## PPP3CA Protein phosphatase 3 catalytic subunit alpha, Homo sapiens (entries 1 to 233 of 933)

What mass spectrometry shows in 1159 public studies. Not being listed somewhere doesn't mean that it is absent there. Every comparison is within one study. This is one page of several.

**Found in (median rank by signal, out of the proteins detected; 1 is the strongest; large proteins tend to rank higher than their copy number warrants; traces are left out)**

• dentate gyrus: #47 of 4900 (1 study)
• temporal cortex: #88 of 4800 (2 studies, 76 to 100)
• CA1 region of hippocampus: #110 of 5300 (1 study)
• perirhinal cortex: #110 of 4900 (1 study)
• hippocampus: #120 of 4100 (4 studies, 100 to 130)
• substantia nigra: #110 of 3200 (4 studies, 63 to 150)
• cerebral cortex: #130 of 4600 (6 studies, 82 to 420)
• entorhinal cortex: #160 of 4800 (1 study)
• dorsolateral prefrontal cortex: #120 of 2800 (1 study)
• frontal cortex: #140 of 3500 (6 studies, 70 to 190)
• occipital cortex: #170 of 3800 (1 study)
• Purkinje cells: #160 of 3400 (1 study)
• transplanted colon organoids: #200 of 4700 (1 study)
• premotor cortex: #180 of 3700 (1 study)
• parietal cortex: #180 of 3700 (1 study)
• middle temporal gyrus: #170 of 3200 (1 study)
• brain: #210 of 4700 (5 studies, 84 to 390)
• cerebellum: #190 of 3700 (5 studies, 170 to 380)
• brain parenchyma: #79 of 570 (1 study)
• sensorimotor cortex: #200 of 3200 (1 study)
• colon goblet cells: #300 of 6800 (1 study)
• temporal lobe: #230 of 3800 (1 study)
• prefrontal cortex: #160 of 1600 (3 studies, 70 to 170)
• articular chondrocytes: #380 of 7200 (1 study)
• Mast97 cells: #440 of 8700 (1 study)
• brain capillary: #98 of 390 (1 study)
• motor cortex: #280 of 3000 (1 study)
• MAST109 cells: #510 of 8700 (1 study)
• IMR-90 cells: #470 of 7500 (1 study)
• LNCaP AI cells: #470 of 6700 (1 study)
• MFM223 and MDA-MB-231 cells: #480 of 6900 (1 study)
• KCNR cells: #580 of 8700 (1 study)
• olfactory bulb: #400 of 3000 (2 studies, 290 to 500)
• adipose tissue mast cells: #410 of 3000 (1 study)
• KM12C cells: #620 of 6800 (1 study)
• cerebral arteries: #160 of 430 (1 study)
• SET-2 cells: #620 of 5900 (1 study)
• amygdala: #340 of 1700 (1 study)
• skin mast cells: #440 of 2900 (1 study)
• pelvis bone marrow: #610 of 5500 (1 study)
• medulloblastoma tumor: #760 of 8300 (1 study)
• LX-2 cells: #720 of 7300 (2 studies, 560 to 890)
• high-grade glioma: #510 of 3500 (2 studies, 400 to 610)
• mammary epithelial and breast cancer cell lines: #570 of 4300 (1 study)
• white matter: #390 of 2000 (6 studies, 200 to 590)
• cerebellar cortex: #310 of 1100 (2 studies, 150 to 470)
• HepaRG cells: #440 of 2200 (1 study)
• DKFZ-BT66 cells: #720 of 5700 (1 study)
• cartilage chondrocytes: #540 of 3100 (1 study)
• H441 cells: #850 of 7700 (2 studies, 760 to 940)
• VCaP cells: #810 of 7100 (1 study)
• hematopoietic stem cells: #570 of 3500 (1 study)
• 22Rv1 cells: #700 of 5200 (7 studies, 380 to 1400)
• brainstem: #620 of 4000 (1 study)
• cytotrophoblast progenitor cells: #540 of 2900 (1 study)
• OCI-Ly1 cells: #900 of 7900 (1 study)
• stem cell-derived cardiomyocyte aggregates: #640 of 4000 (1 study)
• subplate: #300 of 830 (1 study)
• blood neutrophils: #640 of 3800 (9 studies, middle half 600 to 850)
• KM12SM cells: #850 of 6700 (1 study)
• A375R cells: #790 of 5600 (1 study)
• meninges: #550 of 2800 (2 studies, 220 to 890)
• limbal epithelial stem cells: #680 of 4100 (1 study)
• bronchial epithelial cells (Homo sapiens with Severe acute respiratory syndrome-related coronavirus): #790 of 5400 (1 study)
• Ewing sarcoma cells: #930 of 7300 (1 study)
• cholangiocytes: #950 of 7500 (1 study)
• skin-derived mast cells: #710 of 4100 (1 study)
• spinal cord: #320 of 820 (1 study)
• SCC13 cells: #750 of 4400 (1 study)
• NCI-H929 cells: #1000 of 8500 (1 study)
• LNCaP cells: #800 of 5000 (8 studies, middle half 690 to 1000)
• striatum: #330 of 840 (1 study)
• Flp-In T-REx 293 cells: #1100 of 8300 (1 study)
• bronchial epithelial cells (Homo sapiens with Severe acute respiratory syndrome coronavirus 2): #840 of 5400 (1 study)
• muscle-tendon tissue: #630 of 3000 (1 study)
• OKF6/TERT1 cells: #740 of 4100 (1 study)
• osteoblasts: #980 of 7100 (1 study)
• IMR-32 cells: #670 of 3200 (1 study)
• patient-derived glioblastoma cells: #760 of 4100 (1 study)
• giant cell tumor of bone cells: #1000 of 7000 (1 study)
• LPS141 cells: #980 of 6600 (1 study)
• bronchial epithelial cells: #720 of 3600 (2 studies, 700 to 750)
• induced neurons: #980 of 6400 (5 studies, 560 to 2900)
• bone marrow stromal cells: #660 of 2800 (2 studies, 510 to 820)
• iPSC-derived midbrain dopaminergic neurons: #1000 of 6800 (2 studies, 850 to 1200)
• naive B cells: #730 of 3300 (2 studies, 440 to 1000)
• ME-1 cells: #970 of 5800 (1 study)
• DKFZ-BT40 cells: #960 of 5600 (1 study)
• colon cancer cells: #1000 of 6100 (1 study)
• SKM-1 cells: #1000 of 6000 (1 study)
• OECM-1 cells: #1100 of 6700 (1 study)
• HCT116 cells: #970 of 5600 (30 studies, middle half 800 to 1400)
• kidney tubular epithelial cells: #1200 of 9200 (1 study)
• MO3.13 cells: #730 of 3200 (1 study)
• thoracic aorta: #1100 of 6800 (1 study)
• glioblastoma tumor: #740 of 3100 (1 study)
• NCI-H1650 cells: #770 of 3300 (1 study)
• colorectal adenoma: #970 of 5200 (2 studies, 890 to 1000)
• PSN1 cells: #1300 of 8900 (1 study)
• KG-1a cells: #1000 of 6000 (1 study)
• synovial fibroblasts: #1000 of 6000 (1 study)
• neutrophils: #720 of 2900 (5 studies, 440 to 1700)
• platelets: #760 of 3100 (7 studies, 590 to 1400)
• HCA2 fibroblasts: #600 of 2000 (1 study)
• iPSC-derived astrocytes: #1100 of 6900 (3 studies, 1100 to 2600)
• bone marrow mesenchymal stromal cells: #960 of 4800 (2 studies, 940 to 990)
• imBMEP-A cells: #830 of 3500 (1 study)
• tumor pericytes: #1000 of 5600 (1 study)
• temporal artery: #910 of 4200 (1 study)
• HBEC3-KT cells: #960 of 4600 (1 study)
• U2OS cells: #1000 of 5200 (18 studies, middle half 840 to 1400)
• cortical plate: #720 of 2600 (1 study)
• occipital artery: #920 of 4200 (1 study)
• peripheral blood mononuclear cells: #1100 of 5900 (5 studies, 520 to 1700)
• chronic lymphocytic leukemia cells: #890 of 3800 (3 studies, 740 to 940)
• iPSC-derived neurons: #1200 of 6900 (5 studies, 700 to 2700)
• medulla oblongata: #780 of 2900 (1 study)
• Merkel cell carcinoma xenograft tumor (Homo sapiens with Mus musculus): #1500 of 11000 (1 study)
• MV4-11 cells: #1200 of 6300 (6 studies, 880 to 2200)
• medulloblastoma: #1300 of 7700 (2 studies, 730 to 1800)
• A-498 cells: #1300 of 7400 (1 study)
• iPSC-derived microglia: #1200 of 6500 (3 studies, 660 to 1800)
• osteosarcoma cells: #1200 of 7100 (1 study)
• drain fluid: #570 of 1500 (1 study)
• OCI-AML3 cells: #980 of 4300 (3 studies, 970 to 1300)
• SNU-475 cells: #480 of 1000 (1 study)
• PL-21 cells: #1100 of 5700 (1 study)
• gingival fibroblasts (Homo sapiens with Human alphaherpesvirus 1): #1100 of 5200 (1 study)
• HT-1080 cells: #1200 of 6600 (4 studies, 920 to 1800)
• SK-OV-3 cells: #1100 of 4900 (2 studies)
• BJ-5ta cells: #1200 of 6400 (1 study)
• ARPE-19 cells: #1200 of 6600 (2 studies, 870 to 1600)
• endothelial colony forming cells: #1400 of 8300 (1 study)
• cortical organoids: #1100 of 4900 (4 studies, 590 to 1400)
• UT-7 cells: #1200 of 5900 (1 study)
• glioma stem cells: #1300 of 7000 (3 studies, 570 to 3600)
• colon organoids: #1100 of 5400 (2 studies, 360 to 1900)
• KM12L4a cells: #1200 of 5600 (1 study)
• skeletal muscle: #780 of 2600 (12 studies, middle half 690 to 1000)
• skin tumor: #1200 of 6500 (1 study)
• myotubes: #910 of 3500 (2 studies, 780 to 1000)
• MEG-01 cells: #1300 of 7300 (2 studies, 950 to 1700)
• WI-38 cells: #780 of 2500 (1 study)
• KMS-34 cells: #1100 of 4700 (1 study)
• Mono-Mac-6 cells: #1200 of 6000 (1 study)
• ABC-1 cells: #900 of 3300 (1 study)
• bone marrow mesenchymal stem cells: #1200 of 5500 (2 studies, 1100 to 1300)
• OE33 cells: #1200 of 5500 (1 study)
• ML-2 cells: #1200 of 5800 (1 study)
• N/TERT keratinocytes: #1100 of 4700 (1 study)
• cardiac endothelial cells: #1400 of 8400 (1 study)
• thyroid: #720 of 2100 (2 studies, 120 to 1300)
• cerebellar white matter: #470 of 890 (1 study)
• KURAMOCHI cells: #1100 of 5100 (1 study)
• skin organoid epidermis: #1300 of 7100 (1 study)
• hESC-derived organoids: #1300 of 7200 (1 study)
• blood outgrowth endothelial cells: #1500 of 8300 (1 study)
• gingival crevicular fluid (Homo sapiens with microbial community): #800 of 2500 (1 study)
• SaOS-2 cells: #1300 of 7000 (1 study)
• keratinocytes: #1000 of 4000 (5 studies, 780 to 1100)
• HLE-B3 cells: #1100 of 4600 (1 study)
• umbilical vein endothelial cells: #1200 of 5400 (5 studies, 750 to 1500)
• trigeminal ganglion: #780 of 2300 (1 study)
• THP-1 macrophages: #1200 of 5200 (8 studies, middle half 1000 to 2000)
• coronary artery smooth muscle cells: #980 of 3600 (2 studies, 950 to 1000)
• intestinal epithelial cell monolayers: #1200 of 5500 (1 study)
• T24 cells: #1200 of 5700 (3 studies, 880 to 1300)
• OE19 cells: #930 of 3200 (1 study)
• mesenchymal stem cells: #1300 of 6300 (3 studies, 760 to 3500)
• SK-N-BE(2) cells: #1300 of 6600 (2 studies, 840 to 1800)
• organotypic epidermis: #1300 of 6700 (1 study)
• GAMG cells: #1400 of 7000 (2 studies, 1200 to 1500)
• prostate cancer cells: #1500 of 8400 (2 studies, 820 to 2200)
• KGN cells: #1100 of 4100 (3 studies, 960 to 1100)
• SQ20B cells: #940 of 3200 (1 study)
• NALM-6 cells: #1500 of 8100 (1 study)
• OPM-2 cells: #1500 of 8100 (1 study)
• BLM cells: #1500 of 7700 (1 study)
• NP/inner annulus fibrosus: #520 of 990 (1 study)
• MCF7-TR cells: #590 of 1300 (1 study)
• NCI-H1975 cells: #1200 of 5500 (2 studies, 1200 to 1300)
• pluripotent stem cell-derived neurons: #1100 of 4100 (1 study)
• neurons: #1300 of 5800 (1 study)
• patient-derived tumoroids: #1400 of 6600 (1 study)
• cerebral organoids: #1400 of 6800 (5 studies, 1100 to 1700)
• luminal progenitor cells: #1300 of 5800 (1 study)
• ERα-CALUX cells: #1200 of 4700 (1 study)
• NCH82 cells: #860 of 2600 (1 study)
• epidermis: #800 of 2200 (2 studies, 780 to 820)
• B cells: #910 of 2900 (3 studies, 460 to 960)
• pheochromocytoma cells: #1000 of 3600 (1 study)
• astrocytes: #1100 of 4000 (3 studies, 890 to 2300)
• stem cell-derived islets: #1200 of 4700 (1 study)
• liver endothelial cells: #1600 of 8400 (1 study)
• outer annulus fibrosus: #670 of 1500 (1 study)
• LN-18 cells: #820 of 2300 (1 study)
• HFFF2 cells: #1400 of 6700 (1 study)
• pericytes: #1400 of 6500 (1 study)
• CD8+ CAR-T cells: #1400 of 6400 (1 study)
• T cells: #1100 of 4000 (5 studies, 860 to 3000)
• CD34+ hematopoietic stem/progenitor cells: #1400 of 7000 (1 study)
• skin: #1000 of 3400 (9 studies, middle half 750 to 1100)
• PNT1A cells: #1300 of 5300 (1 study)
• DU145 cells: #1400 of 6200 (2 studies, 1300 to 1400)
• LUHMES cells: #1200 of 4700 (2 studies, 980 to 1400)
• THP-1 cells: #1200 of 5000 (16 studies, middle half 990 to 1500)
• dental pulp stem cells: #1200 of 4400 (1 study)
• mesangial cells: #1400 of 6800 (1 study)
• JJN-3 cells: #1600 of 8400 (1 study)
• brain organoids (Homo sapiens with Oropouche virus): #1300 of 5200 (1 study)
• mitral valve: #960 of 3000 (1 study)
• pancreatic neuroendocrine neoplasm: #1500 of 7000 (1 study)
• HT-29 cells: #1500 of 7100 (6 studies, 970 to 1600)
• AC16 cells: #1400 of 6500 (2 studies, 1300 to 1500)
• cardiac fibroblasts: #1000 of 3200 (2 studies, 960 to 1000)
• OCI-AML5 cells: #1400 of 5900 (1 study)
• choroid plexus organoids: #1400 of 6300 (1 study)
• Ishikawa cells: #1300 of 5400 (2 studies)
• jejunal enteroids: #1500 of 6700 (1 study)
• EOL-1 cells: #1400 of 5900 (1 study)
• differentiated neural progenitor cells: #1400 of 5900 (1 study)
• N/TERT-1 keratinocytes: #1500 of 6900 (1 study)
• sperm: #1100 of 4000 (7 studies, 470 to 1700)
• lentoid bodies: #1700 of 8700 (1 study)
• adipocytes: #1100 of 3700 (2 studies, 970 to 1200)
• bone marrow plasma cells: #1200 of 4400 (2 studies, 880 to 1500)
• MOLM-13 cells: #1600 of 7600 (2 studies, 1300 to 1800)
• HL-60 cells: #1100 of 3900 (4 studies, 900 to 2600)
• SW1990 cells: #1500 of 7000 (1 study)
• adrenal gland: #1500 of 6900 (2 studies, 1100 to 1900)
• epidermis of skin equivalent: #1100 of 3700 (1 study)
• differentiated neurons: #1000 of 3200 (1 study)
• PC-3 cells: #1400 of 5800 (10 studies, middle half 1200 to 1600)